RRAS2 (Ras-related protein R-Ras2), Homo sapiens (entries 1 to 285 of 855)

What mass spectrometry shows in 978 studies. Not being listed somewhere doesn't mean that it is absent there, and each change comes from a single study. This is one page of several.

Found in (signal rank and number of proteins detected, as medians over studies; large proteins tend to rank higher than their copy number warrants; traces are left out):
• thoracic aorta  rank 180 of 6800 (1 study)
• HSC-6 cells  rank 260 of 3200 (1 study)
• occipital artery  rank 340 of 4200 (1 study)
• temporal artery  rank 360 of 4200 (1 study)
• urinary bladder  rank 430 of 4600 (1 study)
• proximal tubular epithelial cells  rank 540 of 6400 (1 study)
• seminal vesicle  rank 290 of 1800 (1 study)
• ARPE-19 cells  rank 570 of 6600 (2 studies, 320 to 830)
• RCC4 cells  rank 640 of 6300 (1 study)
• HMC3 cells  rank 760 of 8100 (2 studies, 580 to 940)
• trophectoderm-like cells  rank 820 of 8600 (1 study)
• HLE-B3 cells  rank 660 of 4600 (1 study)
• subcutaneous adipose tissue  rank 660 of 3900 (3 studies, 480 to 780)
• cultured adipocytes  rank 820 of 6000 (1 study)
• dermal fibroblasts  rank 790 of 5300 (10 studies, middle half 630 to 1200)
• dermal lymphatic endothelial cells  rank 760 of 4600 (1 study)
• gingival fibroblasts (Homo sapiens with Human alphaherpesvirus 1)  rank 810 of 5200 (1 study)
• kidney tubular epithelial cells  rank 1100 of 9200 (1 study)
• anus  rank 580 of 2600 (1 study)
• N/TERT-1 keratinocytes  rank 960 of 6900 (1 study)
• BLM cells  rank 1000 of 7700 (1 study)
• LN-18 cells  rank 570 of 2300 (1 study)
• WI-38 cells  rank 600 of 2500 (1 study)
• kidney tubules  rank 850 of 5000 (1 study)
• appendix  rank 550 of 2000 (1 study)
• gingival epithelial cells  rank 420 of 1100 (1 study)
• bile duct  rank 850 of 4600 (1 study)
• hepatic stellate cells  rank 1000 of 6400 (1 study)
• ovary  rank 760 of 3600 (2 studies, 670 to 850)
• BJ fibroblasts  rank 670 of 2500 (1 study)
• fibroblasts  rank 1100 of 6800 (5 studies, 390 to 2900)
• dermal microvascular endothelial cells  rank 1100 of 6500 (1 study)
• embryonic stem cells  rank 1200 of 7100 (6 studies, 1100 to 3200)
• meibomian gland carcinoma cells  rank 850 of 3800 (1 study)
• ChiPS4 cells  rank 860 of 3900 (1 study)
• hepatocyte-like cells  rank 800 of 3300 (1 study)
• cardiac fibroblasts  rank 880 of 3900 (1 study)
• induced hepatocytes  rank 1100 of 5900 (1 study)
• GAMG cells  rank 1200 of 7000 (2 studies, 1100 to 1400)
• Hs68 cells  rank 500 of 1200 (1 study)
• SNU-423 cells  rank 1200 of 6600 (1 study)
• nasal mucosa  rank 940 of 4000 (1 study)
• lung microvascular endothelial cells  rank 1000 of 4600 (1 study)
• mesangial cells  rank 1200 of 6800 (1 study)
• NCI-H1975 cells  rank 1100 of 5500 (2 studies, 640 to 1600)
• SU.86.86 cells  rank 1400 of 7900 (1 study)
• HMEC-1 cells  rank 890 of 3300 (1 study)
• KYSE-270 cells  rank 1400 of 8300 (1 study)
• valve interstitial cells  rank 1400 of 7600 (1 study)
• telencephalic organoids  rank 1200 of 5900 (1 study)
• induced pluripotent stem cells  rank 1300 of 7000 (20 studies, middle half 1100 to 1800)
• hepatic progenitor cells  rank 910 of 3400 (1 study)
• aortic smooth muscle cells  rank 1100 of 5300 (1 study)
• cancer-associated fibroblasts  rank 1300 of 6700 (2 studies, 690 to 1900)
• pluripotent stem cells  rank 1200 of 5600 (1 study)
• HFF-1 cells  rank 1100 of 4700 (4 studies, 1000 to 1400)
• brown adipocytes  rank 900 of 3100 (1 study)
• iPSC-derived cardiomyocyte differentiation culture  rank 1100 of 4400 (1 study)
• naive pluripotent stem cells  rank 1100 of 4300 (1 study)
• kidney tubulointerstitium  rank 1400 of 6800 (1 study)
• SCC61 cells  rank 960 of 3300 (1 study)
• BEAS-2B cells  rank 1200 of 5200 (2 studies, 1000 to 1400)
• muscle-tendon tissue  rank 930 of 3000 (1 study)
• breast  rank 1400 of 6600 (2 studies, 870 to 1900)
• coronary artery smooth muscle cells  rank 1000 of 3600 (2 studies, 580 to 1500)
• iPSC-derived retinal pigment epithelium  rank 1500 of 7600 (1 study)
• hTERT-BJ-5ta fibroblasts  rank 840 of 2300 (1 study)
• CD4+ CAR-T cells  rank 1200 of 5100 (1 study)
• SQ20B cells  rank 1000 of 3200 (1 study)
• CD8+ CAR-T cells  rank 1400 of 6400 (1 study)
• RMG-1 cells  rank 900 of 2500 (1 study)
• PEO1 cells  rank 1400 of 6300 (1 study)
• nasal epithelium ALI culture  rank 1200 of 4300 (1 study)
• Capan-2 cells  rank 1300 of 4900 (1 study)
• LX-2 cells  rank 1600 of 7300 (2 studies, 1500 to 1600)
• BJ-5ta cells  rank 1500 of 6400 (1 study)
• HPNE cells  rank 1300 of 4900 (1 study)
• left ventricle myocardium  rank 970 of 2700 (2 studies, 840 to 1100)
• liver sinusoidal endothelial cells  rank 1500 of 6800 (1 study)
• OECM-1 cells  rank 1500 of 6700 (1 study)
• breast cell lines  rank 900 of 2300 (1 study)
• nasal epithelium ALI culture (Homo sapiens with Severe acute respiratory syndrome coronavirus 2)  rank 1200 of 4300 (1 study)
• DKFZ-BT40 cells  rank 1400 of 5600 (1 study)
• SKOV3-IP1 cells  rank 1500 of 6300 (1 study)
• SK-MEL-147 cells  rank 1700 of 8000 (1 study)
• interventricular septum  rank 1400 of 5400 (1 study)
• 1411H cells  rank 870 of 2100 (1 study)
• DKFZ-BT66 cells  rank 1400 of 5700 (1 study)
• visceral adipose tissue  rank 930 of 2400 (2 studies, 890 to 980)
• SCC-25 cells  rank 1100 of 3300 (1 study)
• Hep3B2.1-7 cells  rank 1600 of 6600 (1 study)
• MCF10A cells  rank 1600 of 6300 (7 studies, 880 to 3800)
• HFF-1 cells (Homo sapiens with Human betaherpesvirus 5)  rank 1400 of 5100 (1 study)
• cholangiocytes  rank 1700 of 7500 (1 study)
• A431 cells  rank 1600 of 6200 (4 studies, 1000 to 1800)
• testicular peritubular cells  rank 1000 of 2600 (2 studies, 750 to 1300)
• synovial fibroblasts  rank 1500 of 6000 (1 study)
• colorectal cancer organoids  rank 1600 of 6400 (1 study)
• umbilical vein endothelial cells  rank 1500 of 5400 (5 studies, 560 to 3400)
• IMR-90 cells  rank 1800 of 7500 (1 study)
• pancreatic stellate cells  rank 1300 of 4200 (1 study)
• MIA PaCa-2 cells  rank 1600 of 6100 (8 studies, middle half 1200 to 2000)
• podocytes  rank 1100 of 2700 (2 studies, 730 to 1400)
• JSQ-3 cells  rank 1200 of 3300 (1 study)
• bone marrow mesenchymal stromal cells  rank 1400 of 4800 (2 studies, 760 to 2100)
• HPAF-II cells  rank 1500 of 4900 (1 study)
• pheochromocytoma cells  rank 1300 of 3600 (1 study)
• HepaRG cells  rank 980 of 2200 (2 studies, 860 to 1100)
• ERα-CALUX cells  rank 1400 of 4700 (1 study)
• bone marrow stromal cells  rank 1100 of 2800 (2 studies, 860 to 1400)
• 1321N1 cells  rank 2200 of 11000 (1 study)
• skin fibroblasts  rank 1400 of 4100 (7 studies, 780 to 2500)
• heart  rank 1300 of 3500 (4 studies, 920 to 1900)
• T24 cells  rank 1600 of 5700 (3 studies, 1100 to 2000)
• induced neurons  rank 1900 of 7600 (3 studies, 1800 to 2900)
• placenta  rank 1100 of 2500 (1 study)
• Huh7 cells (Homo sapiens with Poliovirus)  rank 930 of 1800 (1 study)
• iPSC-derived midbrain progenitor cells  rank 1800 of 6700 (1 study)
• SGBS preadipocytes  rank 1100 of 2600 (1 study)
• HaCaT cells  rank 1700 of 5800 (5 studies, 800 to 3500)
• bone marrow stromal stem cells  rank 1300 of 3700 (1 study)
• embryoid bodies  rank 1900 of 7200 (1 study)
• myotubes  rank 1100 of 2500 (3 studies, 1000 to 1600)
• amniotic fluid cells  rank 1000 of 2200 (2 studies, 950 to 1100)
• BT-20 cells  rank 1700 of 6000 (2 studies, 1700 to 1800)
• AC16 cells  rank 1800 of 6500 (2 studies, 1500 to 2200)
• iPSC-derived cardiac cells  rank 1900 of 6800 (1 study)
• Caki-2 cells  rank 1300 of 3300 (1 study)
• HK-2 cells  rank 1500 of 4600 (2 studies, 950 to 2100)
• brain microvascular endothelial cells  rank 1600 of 4900 (5 studies, 1400 to 3400)
• JHOC-5 cells  rank 1900 of 6900 (2 studies, 1800 to 2000)
• LPS141 cells  rank 1900 of 6600 (1 study)
• BPH1 cells  rank 910 of 1600 (1 study)
• thyroid  rank 1000 of 2100 (2 studies, 910 to 1200)
• H226 cells  rank 1300 of 3100 (1 study)
• T cells  rank 1500 of 4400 (5 studies, 770 to 2500)
• astrocytes (Homo sapiens with Human immunodeficiency virus 1 with Severe acute respiratory syndrome coronavirus 2)  rank 1700 of 5600 (1 study)
• astrocytes  rank 1500 of 4000 (3 studies, 1100 to 1600)
• bladder cancer cell lines  rank 1600 of 4900 (1 study)
• AC16 cells (Homo sapiens with Severe acute respiratory syndrome coronavirus 2)  rank 1500 of 4400 (1 study)
• CA1 region of hippocampus  rank 1700 of 5300 (1 study)
• SK-HEP-1 cells  rank 1400 of 3600 (1 study)
• cardiac endothelial cells  rank 2200 of 8400 (1 study)
• SF188 cells  rank 1200 of 2800 (1 study)
• prostate cancer organoids  rank 2000 of 7100 (1 study)
• left atrial appendage  rank 1100 of 2200 (1 study)
• foreskin fibroblasts  rank 1300 of 3000 (3 studies, 1000 to 1700)
• left ventricle  rank 1700 of 5000 (5 studies, 1500 to 2200)
• CHME3 cells  rank 1500 of 3800 (1 study)
• NCI-H1568 cells  rank 2000 of 7200 (1 study)
• KGN cells  rank 1500 of 4100 (3 studies, 850 to 1900)
• HFFF-TERT fibroblasts (Homo sapiens with Vaccinia virus)  rank 2000 of 6900 (2 studies, 1600 to 2400)
• SK-OV-3 cells  rank 1600 of 4400 (4 studies, 960 to 2700)
• KM12C cells  rank 2000 of 6800 (1 study)
• Caki-1 cells  rank 1400 of 3400 (1 study)
• iPSC-derived cardiomyocytes  rank 1900 of 6100 (6 studies, 1500 to 2900)
• HBLAK cells  rank 1200 of 2400 (1 study)
• naive B cells  rank 1400 of 3300 (2 studies, 960 to 1800)
• Huh1 cells  rank 1900 of 5900 (2 studies, 1700 to 2100)
• OVCAR-8 cells  rank 1900 of 6000 (3 studies, 1000 to 3000)
• SW1990 cells  rank 2000 of 7000 (1 study)
• kidney cortex  rank 1700 of 4600 (2 studies, 1600 to 1700)
• 786-O cells  rank 1100 of 2200 (1 study)
• HFFF2 cells  rank 2000 of 6700 (1 study)
• 2102Ep cells  rank 1400 of 3200 (1 study)
• gastric cancer cell lines  rank 2100 of 7500 (1 study)
• iPSC-derived myoblasts  rank 1900 of 5700 (1 study)
• HT-29 cells  rank 2100 of 7100 (6 studies, 410 to 2900)
• U251 cells  rank 2000 of 6600 (2 studies, 1400 to 2600)
• left atrium  rank 1800 of 5300 (1 study)
• adipose-derived stem cells  rank 1400 of 3100 (1 study)
• olfactory neuroepithelial cells  rank 1400 of 2900 (1 study)
• astrocytes (Homo sapiens with Severe acute respiratory syndrome coronavirus 2)  rank 1900 of 5600 (1 study)
• ECRF24 cells  rank 1400 of 3300 (1 study)
• bronchial epithelial cells (Homo sapiens with Severe acute respiratory syndrome coronavirus 2)  rank 1800 of 5400 (1 study)
• SW480 cells  rank 2100 of 6700 (8 studies, middle half 1800 to 2300)
• ALL-SIL cells  rank 1400 of 3300 (1 study)
• skeletal muscle myotubes  rank 1500 of 3400 (2 studies, 730 to 2200)
• heart left ventricle  rank 1400 of 3100 (5 studies, 970 to 2100)
• glioblastoma cells  rank 2100 of 7200 (3 studies, 1900 to 3700)
• tumor pericytes  rank 1900 of 5600 (1 study)
• HUVEC  rank 2100 of 6500 (5 studies, 1600 to 3300)
• stem cell-derived cerebral organoids  rank 1900 of 5600 (1 study)
• HFFF-TERT fibroblasts  rank 2200 of 6900 (2 studies, 1900 to 2400)
• granulosa cells  rank 1500 of 3400 (1 study)
• kidney organoids  rank 1700 of 4200 (1 study)
• SiHa cells (Homo sapiens with Human papillomavirus type 16)  rank 1600 of 3900 (1 study)
• midbrain organoids  rank 2100 of 6300 (1 study)
• CuFi-5 cells  rank 1600 of 3700 (1 study)
• UMRC-2 cells  rank 1300 of 2400 (1 study)
• NCI-H292 cells  rank 1200 of 2000 (1 study)
• bronchial epithelial cells (Homo sapiens with Severe acute respiratory syndrome-related coronavirus)  rank 1900 of 5400 (1 study)
• keratinocytes  rank 1700 of 4100 (6 studies, 1200 to 2400)
• teratoma  rank 1600 of 3400 (1 study)
• liver spheroids  rank 1600 of 3700 (2 studies, 1000 to 2200)
• aortic endothelial cells  rank 2100 of 6100 (2 studies, 1100 to 3000)
• pericytes  rank 2100 of 6500 (1 study)
• EA.hy926 cells  rank 2400 of 7900 (2 studies, 870 to 3900)
• placental villi  rank 1500 of 3200 (1 study)
• Hs 578T cells  rank 2000 of 5600 (2 studies, 1800 to 2200)
• KM12SM cells  rank 2200 of 6700 (1 study)
• skeletal muscle fibers  rank 1300 of 2300 (2 studies, 1100 to 1500)
• glomerulus  rank 1100 of 1700 (4 studies, 310 to 1300)
• pancreatic islets  rank 2100 of 5800 (2 studies, 1900 to 2200)
• myocardium  rank 1400 of 2800 (1 study)
• HGEK-16 gingival keratinocytes (Homo sapiens with Aggregatibacter aphrophilus)  rank 1600 of 3300 (1 study)
• A375R cells  rank 2000 of 5600 (1 study)
• MEL202 R625G-DEG cells  rank 2400 of 7900 (1 study)
• IGROV1 cells  rank 1900 of 5200 (1 study)
• HT-1080 cells  rank 1900 of 4600 (4 studies, 930 to 2200)
• A-498 cells  rank 2000 of 5300 (2 studies, 1300 to 2600)
• iPSC-derived neurons  rank 2200 of 6800 (6 studies, 1500 to 3000)
• osteoblasts  rank 2300 of 7100 (1 study)
• Huh7 cells (Homo sapiens with Zika virus)  rank 1200 of 1800 (1 study)
• exocrine pancreas  rank 2100 of 5800 (2 studies, 1400 to 2800)
• perirhinal cortex  rank 1900 of 4900 (1 study)
• hippocampus  rank 2000 of 5000 (2 studies, 1900 to 2000)
• MDA-MB-231 cells  rank 1900 of 4800 (30 studies, middle half 1400 to 2200)
• T-REx-293 cells  rank 2600 of 8900 (1 study)
• HGEK-16 gingival keratinocytes (Homo sapiens with Aggregatibacter actinomycetemcomitans)  rank 1600 of 3300 (1 study)
• HCA2 fibroblasts  rank 1200 of 2000 (1 study)
• lung  rank 1900 of 4400 (6 studies, 440 to 3100)
• SW620 cells  rank 2300 of 6700 (4 studies, 2000 to 2300)
• LGG275 astrocytoma cells  rank 2000 of 5300 (1 study)
• coronary artery endothelial cells  rank 1600 of 3400 (2 studies, 1300 to 1900)
• iPSC-derived astrocytes  rank 2300 of 6800 (3 studies, 2000 to 2600)
• placental villi (Homo sapiens with Zika virus)  rank 1600 of 3200 (1 study)
• B cells  rank 1900 of 4400 (2 studies, 1200 to 2500)
• kidney  rank 1700 of 3600 (6 studies, 470 to 2300)
• entorhinal cortex  rank 2000 of 4800 (1 study)
• UM-UC-3 cells  rank 2000 of 5200 (1 study)
• fibroblasts (Homo sapiens with Human betaherpesvirus 5)  rank 2300 of 6900 (1 study)
• infrarenal aorta  rank 1400 of 2300 (1 study)
• LM2 cells  rank 2400 of 7400 (1 study)
• tumor  rank 2200 of 6200 (1 study)
• head and neck squamous cell carcinoma tumor  rank 2700 of 9200 (1 study)
• trophoblast stem cells  rank 2100 of 5200 (2 studies, 1900 to 2200)
• soleus muscle  rank 2000 of 4700 (2 studies, 1800 to 2100)
• LNCaP cells  rank 2300 of 6600 (3 studies, 1900 to 5000)
• tonsil  rank 1700 of 3600 (2 studies, 1200 to 2200)
• AsPC-1 cells  rank 2400 of 6700 (1 study)
• iPSC-derived cortical neurons  rank 2100 of 5500 (2 studies, 1500 to 2800)
• uterine fluid  rank 1400 of 2400 (1 study)
• HFF-1 cells (Homo sapiens with Monkeypox virus)  rank 1600 of 3000 (1 study)
• Ishikawa cells  rank 2100 of 5400 (2 studies, 1300 to 2900)
• blood outgrowth endothelial cells  rank 2600 of 8300 (1 study)
• BT40 cells  rank 2000 of 4600 (1 study)
• colon cancer cells  rank 2300 of 6100 (1 study)
• MRC-5 cells  rank 2000 of 4700 (2 studies, 1900 to 2200)
• limbal epithelial stem cells  rank 1900 of 4100 (1 study)
• Purkinje cells  rank 1700 of 3400 (1 study)
• cerebral organoids  rank 2400 of 6500 (6 studies, 1300 to 3600)
• HFFF-TERT fibroblasts (Homo sapiens with human cytomegalovirus)  rank 2200 of 5800 (1 study)
• liver endothelial cells  rank 2700 of 8400 (1 study)
• meningioma  rank 1400 of 2100 (1 study)
• iPS cells  rank 1700 of 3400 (5 studies, 730 to 1800)
• iPSC-derived endothelial cells  rank 2400 of 6700 (1 study)
• right ventricle myocardium  rank 1500 of 2600 (1 study)
• MFM223 and MDA-MB-231 cells  rank 2500 of 6900 (1 study)
• U-87 MG cells  rank 2600 of 7900 (2 studies, 1800 to 3400)
• hepatocyte spheroids  rank 1700 of 3200 (3 studies, 1100 to 1700)
• kidney endothelial cells  rank 2700 of 8500 (1 study)
• chronic lymphocytic leukemia cells  rank 1900 of 4000 (2 studies, 1600 to 2200)
• myoblasts  rank 1500 of 2700 (2 studies, 1200 to 1900)
• HGEK-16 gingival keratinocytes (Homo sapiens with Aggregatibacter aphrophilus with Aggregatibacter actinomycetemcomitans)  rank 1700 of 3300 (1 study)
• Caco-2 cells  rank 2300 of 6000 (4 studies, 1500 to 4600)
• sperm  rank 2000 of 4500 (4 studies, 910 to 5300)
• substantia nigra  rank 2200 of 5000 (2 studies, 1200 to 3100)
• colon submucosa/wall  rank 1700 of 3000 (1 study)
• OV231 cells  rank 2600 of 7200 (1 study)
• endothelial cells  rank 1600 of 2700 (2 studies, 500 to 2600)
• hepatocytes  rank 1900 of 4100 (7 studies, 1700 to 2200)
• renal proximal tubular epithelial cells (Homo sapiens with BK polyomavirus)  rank 2600 of 7500 (1 study)
• HGEK-16 gingival keratinocytes  rank 1700 of 3100 (1 study)
• renal proximal tubular epithelial cells  rank 2600 of 7500 (1 study)
• right atrium  rank 2200 of 5200 (2 studies, 2100 to 2300)
• brain endothelial cells  rank 2800 of 8500 (1 study)
• H9 embryonic stem cells  rank 2100 of 4600 (1 study)
• myoblasts (Homo sapiens with Zika virus)  rank 1800 of 3300 (1 study)
• olfactory bulb  rank 1700 of 3000 (2 studies, 1600 to 1800)
• placenta barrier model  rank 2600 of 7000 (1 study)
• U2OS cells  rank 2200 of 5200 (18 studies, middle half 1400 to 2700)
• BxPC-3 cells  rank 1800 of 3400 (2 studies)
• HAP1 cells  rank 2600 of 7100 (10 studies, middle half 2000 to 2900)
• PANC-1 cells  rank 2600 of 7200 (4 studies, 1500 to 4500)